## HS6ST3 (Heparan-sulfate 6-O-sulfotransferase 3) in Homo sapiens

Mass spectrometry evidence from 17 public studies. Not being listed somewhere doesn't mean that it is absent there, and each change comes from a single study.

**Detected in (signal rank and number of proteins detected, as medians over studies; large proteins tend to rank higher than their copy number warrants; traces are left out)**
- infected red blood cells (Plasmodium falciparum with Homo sapiens)	no. 620 of 1900 (1 study)
- cerebrospinal fluid	no. 500 of 1100 (13 studies, middle half 470 to 610)
- nucleus pulposus	no. 570 of 830 (1 study)

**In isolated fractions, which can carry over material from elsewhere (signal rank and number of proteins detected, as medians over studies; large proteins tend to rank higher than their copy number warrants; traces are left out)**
- cerebrospinal fluid, bead-enriched fraction	no. 260 of 880 (1 study)

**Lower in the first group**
- subarachnoid hemorrhage vs control — cerebrospinal fluid from human patients — 1.9-fold (n=4)

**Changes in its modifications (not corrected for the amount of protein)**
- S105 phosphorylation (A0A087X0G1): 4 days vs 0 min of differentiation — human pluripotent stem cells differentiating into cerebral organoids — 1.3-fold lower (n=4)